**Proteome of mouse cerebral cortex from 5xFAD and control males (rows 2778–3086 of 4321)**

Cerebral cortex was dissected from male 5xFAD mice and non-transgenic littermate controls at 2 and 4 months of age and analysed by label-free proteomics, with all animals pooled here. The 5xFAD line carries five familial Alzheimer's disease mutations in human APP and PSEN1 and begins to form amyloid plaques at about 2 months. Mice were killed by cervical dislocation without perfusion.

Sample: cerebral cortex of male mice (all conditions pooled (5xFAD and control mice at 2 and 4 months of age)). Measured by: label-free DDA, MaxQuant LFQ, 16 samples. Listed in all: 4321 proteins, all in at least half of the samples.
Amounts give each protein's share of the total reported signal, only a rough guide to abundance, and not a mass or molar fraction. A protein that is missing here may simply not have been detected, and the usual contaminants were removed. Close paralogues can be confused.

- Sacs  20 ppm
- Fgb  20 ppm
- Chtop  19 ppm
- Acbd3  19 ppm
- Arl6ip1  19 ppm
- Stim2  19 ppm
- Trappc1  19 ppm
- Gmppa  19 ppm
- Arih1  19 ppm, detected in 15 of 16
- Pgrmc2  19 ppm
- Aarsd1  19 ppm, detected in 15 of 16
- Snrpa1  19 ppm
- Chmp6  19 ppm
- Lztfl1  19 ppm
- Tsc2  19 ppm
- Setd3  19 ppm
- Ccdc93  19 ppm
- Nav1  19 ppm
- Traf3  19 ppm
- Ndufa3  19 ppm, detected in 10 of 16
- Pitpnm3  19 ppm
- Vps33a  19 ppm
- Fnbp1l  19 ppm
- Agfg2  19 ppm
- Dcun1d1  19 ppm
- Gng5  19 ppm, detected in 10 of 16
- Acan  19 ppm
- Nudt9  19 ppm
- Cacna2d2  19 ppm
- Czib  19 ppm
- Usp8  19 ppm
- Dhrs7b  19 ppm
- Fam210a  19 ppm
- Sec61b  19 ppm, detected in 15 of 16
- Mblac2  19 ppm
- Flad1  19 ppm
- Ap3s1  19 ppm
- Smc1a  19 ppm
- Trappc11  19 ppm
- Itfg1  19 ppm
- Znf207  19 ppm
- S1pr1  19 ppm, detected in 15 of 16
- Tbcc  19 ppm
- Naa25  19 ppm
- Kcnj3  19 ppm
- Grm1  19 ppm
- Stx16  19 ppm
- Rasgef1a  19 ppm, detected in 14 of 16
- Cnpy3  19 ppm
- Pik3c3  19 ppm
- Mogs  19 ppm
- Slc9a6  19 ppm
- Anxa3  19 ppm
- Bcam  19 ppm
- Crbn  18 ppm, detected in 15 of 16
- Tm9sf3  18 ppm
- Sema4a  18 ppm
- Mrpl13  18 ppm, detected in 11 of 16
- Isca1  18 ppm
- Eif6  18 ppm
- Atg3  18 ppm
- Rabgap1l  18 ppm, detected in 15 of 16
- Vti1a  18 ppm
- Shisa9  18 ppm
- Emc8  18 ppm
- Mlc1  18 ppm
- Fn1  18 ppm, detected in 14 of 16
- Mri1  18 ppm
- Taco1  18 ppm
- Mcat  18 ppm
- C1qa  18 ppm
- Hdac11  18 ppm
- Syt12  18 ppm
- Sirt5  18 ppm
- Serinc1  18 ppm
- Slc4a8  18 ppm
- Ddhd2  18 ppm
- Ipcef1  18 ppm
- Abhd10  18 ppm
- Nlrx1  18 ppm, detected in 13 of 16
- Ybx1  18 ppm
- Sdhd  18 ppm, detected in 13 of 16
- Smap  18 ppm
- Mcee  18 ppm
- Zc3h15  18 ppm, detected in 14 of 16
- Crocc  18 ppm, detected in 15 of 16
- Dpp8  18 ppm
- Lzts3  18 ppm
- Ubxn4  18 ppm
- Elavl2  18 ppm
- Nemf  18 ppm
- Crtc1  18 ppm
- Gmpr2  18 ppm
- Dzank1  18 ppm
- Tagln  18 ppm
- Vps35l  18 ppm
- Capn1  18 ppm
- Dmwd  18 ppm
- Ube3c  18 ppm
- Stxbp3  18 ppm
- Nploc4  18 ppm
- Slc30a1  18 ppm
- Gfod1  18 ppm
- Herc4  18 ppm
- Sphkap  18 ppm
- Dmxl1  18 ppm
- Adrm1  18 ppm
- Carhsp1  17 ppm, detected in 15 of 16
- Gmds  17 ppm
- Slc44a2  17 ppm
- Lama5  17 ppm
- Sco1  17 ppm, detected in 15 of 16
- Rbm8a  17 ppm
- Chmp5  17 ppm, detected in 14 of 16
- Hddc3  17 ppm, detected in 14 of 16
- Supt5h  17 ppm
- Rps6ka2  17 ppm
- Tmx1  17 ppm
- Ccdc92  17 ppm
- Rcan1  17 ppm
- Plbd2  17 ppm
- Rad23a  17 ppm, detected in 15 of 16
- Abcf1  17 ppm
- Ehbp1  17 ppm
- Atl3  17 ppm
- Ppp6r1  17 ppm
- Mycbp2  17 ppm
- Plxnd1  17 ppm
- Lpgat1  17 ppm
- Hnmt  17 ppm
- Ythdf2  17 ppm
- Tbcd  17 ppm
- Slc9a1  17 ppm
- Lamtor5  17 ppm, detected in 14 of 16
- Hectd1  17 ppm
- Abraxas2  17 ppm
- Clcn6  17 ppm
- Rabggtb  17 ppm
- Abcg2  17 ppm
- Ankrd34a  17 ppm
- Hspa12b  17 ppm, detected in 15 of 16
- Ttc19  17 ppm
- Bckdhb  17 ppm
- Rae1  17 ppm
- Scg3  17 ppm, detected in 15 of 16
- Itch  17 ppm, detected in 14 of 16
- Adprs  17 ppm
- Elmod1  17 ppm
- Akt1  17 ppm
- Cdc23  17 ppm
- Tsc1  17 ppm
- Sf3b5  17 ppm
- Slc6a7  17 ppm
- Svop  17 ppm
- Eif2b2  17 ppm
- Arpin  17 ppm
- Pcsk2  17 ppm
- Eef1e1  17 ppm
- Mrps22  17 ppm
- Hax1  17 ppm, detected in 15 of 16
- Sarm1  17 ppm
- Gopc  17 ppm
- Scn1a  17 ppm
- Ttpal  17 ppm
- Lsm8  17 ppm, detected in 14 of 16
- Chid1  17 ppm
- Prkag2  17 ppm
- Haghl  17 ppm
- Dpy30  17 ppm, detected in 14 of 16
- Pdk1  17 ppm
- Fxr2  17 ppm
- Usp24  17 ppm
- Tp53bp1  17 ppm
- Lrrc4b  17 ppm
- Vcam1  17 ppm
- Tbr1  16 ppm
- Mast1  16 ppm
- Vps25  16 ppm
- Dhodh  16 ppm
- Ptpn5  16 ppm
- Eif2b5  16 ppm
- Sh3kbp1  16 ppm
- Dgkd  16 ppm
- Sh2b1  16 ppm
- Nrbp2  16 ppm
- Slc12a6  16 ppm
- Spock2  16 ppm
- Cmtm5  16 ppm, detected in 14 of 16
- Znf512  16 ppm
- Acads  16 ppm
- Slc39a7  16 ppm
- Ube4b  16 ppm
- Elp2  16 ppm
- Inpp5j  16 ppm
- Nrbp1  16 ppm
- Xpo5  16 ppm
- Usp47  16 ppm
- Ddi2  16 ppm
- Gabra4  16 ppm
- Ubtf  16 ppm
- Isca2  16 ppm
- Rbx1  16 ppm
- Rsu1  16 ppm
- Rilpl1  16 ppm
- Scrg1  16 ppm
- Nyap2  16 ppm
- Sdc3  16 ppm
- Sypl1  16 ppm
- Hdac4  16 ppm
- Ift22  16 ppm
- Srsf10  16 ppm
- Vipas39  16 ppm
- Aspscr1  16 ppm
- Usp31  16 ppm
- Ubl7  16 ppm, detected in 10 of 16
- Tpd52l1  16 ppm, detected in 14 of 16
- Smarca4  16 ppm
- Syt5  16 ppm
- Nt5c2  16 ppm
- Ggps1  16 ppm
- Pfdn4  16 ppm
- Emc2  16 ppm, detected in 14 of 16
- Hid1  16 ppm
- Nucks1  16 ppm, detected in 12 of 16
- Nfix  16 ppm, detected in 14 of 16
- Luc7l3  16 ppm
- Rbsn  16 ppm
- Lamp2  16 ppm, detected in 15 of 16
- Chmp7  16 ppm
- Magohb/Magoh  16 ppm, detected in 15 of 16
- Pla2g7  16 ppm
- Ctps1  16 ppm
- Cbs  16 ppm
- Oxsm  16 ppm
- Stt3a  16 ppm
- Comt  16 ppm
- Commd3  16 ppm
- Gabra3  16 ppm
- Prps2  16 ppm, detected in 15 of 16
- Emb  16 ppm
- Nup155  16 ppm
- Gbe1  16 ppm
- Nid2  16 ppm
- Anp32b  16 ppm
- Mrps34  16 ppm
- Mtx3  16 ppm
- Trappc4  16 ppm
- Ttc1  16 ppm, detected in 15 of 16
- Mtmr2  16 ppm
- Wdfy1  15 ppm, detected in 12 of 16
- Pdlim5  15 ppm
- Rab33b  15 ppm
- Iqgap2  15 ppm
- Prpf6  15 ppm, detected in 15 of 16
- Fam241b  15 ppm
- Kcnip4  15 ppm
- Scfd1  15 ppm
- Bles03  15 ppm
- Snrpe  15 ppm, detected in 15 of 16
- Vamp4  15 ppm, detected in 13 of 16
- Dhrs7  15 ppm
- Dctn5  15 ppm
- Pex19  15 ppm
- Hecw1  15 ppm
- Jcad  15 ppm, detected in 15 of 16
- Uap1l1  15 ppm
- Phkb  15 ppm
- Slc16a7  15 ppm
- Tapt1  15 ppm
- Cpeb3  15 ppm
- Zwint  15 ppm
- Gatad2b  15 ppm
- Appl2  15 ppm
- Dnajb5  15 ppm
- Adgrb2  15 ppm
- Adcy8  15 ppm, detected in 14 of 16
- Rlbp1  15 ppm
- Bmpr2  15 ppm
- Psmf1  15 ppm, detected in 15 of 16
- Ppp1r12b  15 ppm
- Grcc10  15 ppm
- Arhgap33  15 ppm, detected in 14 of 16
- Flnb  15 ppm
- Praf2  15 ppm, detected in 11 of 16
- Phaf1  15 ppm
- Gstm7  15 ppm
- Ankrd28  15 ppm
- Ptrhd1  15 ppm
- Yars2  15 ppm
- Lnpep  15 ppm
- Vps36  15 ppm
- Poldip3  15 ppm
- Mcrip1  15 ppm
- Thsd7a  15 ppm
- Cpt2  15 ppm
- Zdhhc5  15 ppm
- Brox  15 ppm, detected in 15 of 16
- Arhgef11  15 ppm
- Ptpmt1  15 ppm
- F3  15 ppm
- Golga2  15 ppm
- Ccar1  15 ppm
- Poldip2  15 ppm
- Ralb  15 ppm, detected in 13 of 16
- Ccdc85a  15 ppm
- Mtap  15 ppm
- Kif5a  15 ppm
- Sec62  15 ppm
- Clptm1  15 ppm